Pre-mRNA processing factor 40 homolog A (PRPF40A), Gallus gallus [F1NCE3]

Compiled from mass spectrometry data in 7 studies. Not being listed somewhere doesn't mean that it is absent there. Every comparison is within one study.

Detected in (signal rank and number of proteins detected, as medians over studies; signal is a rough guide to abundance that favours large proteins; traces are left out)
- bursa of Fabricius (Gallus gallus with Reticuloendotheliosis virus) — rank 430 of 5600 (1 study)
- midbrain — rank 1000 of 5800 (1 study)
- DT40 cells — rank 1000 of 5100 (2 studies, 670 to 1400)
- liver — rank 2200 of 5300 (1 study)
- brain — rank 2900 of 6300 (1 study)

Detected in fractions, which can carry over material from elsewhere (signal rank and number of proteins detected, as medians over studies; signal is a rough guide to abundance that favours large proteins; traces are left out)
- DT40 cells, chromatin — rank 630 of 4200 (1 study)

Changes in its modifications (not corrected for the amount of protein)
- S138 phosphorylation (F1NCE3): 4 h incubation at 37.8 °C vs diapause — chicken embryos (blastoderm) — 1.4× higher (n=3)
- S829+S831+S834 phosphorylation (F1NCE3): 4 h incubation at 37.8 °C vs diapause — chicken embryos (blastoderm) — 1.4× higher (n=3)